== Expressed protein (LOC_Os03g02270) in Oryza sativa ==

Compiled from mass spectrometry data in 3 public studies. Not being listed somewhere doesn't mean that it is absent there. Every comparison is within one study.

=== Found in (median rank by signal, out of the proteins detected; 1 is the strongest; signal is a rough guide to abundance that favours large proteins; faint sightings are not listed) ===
• shoot (Oryza sativa with Rhizoctonia solani)  rank 1800 of 4300 (1 study)
• shoot  rank 2000 of 4300 (1 study)
• leaf  rank 2300 of 4500 (2 studies, 1400 to 3300)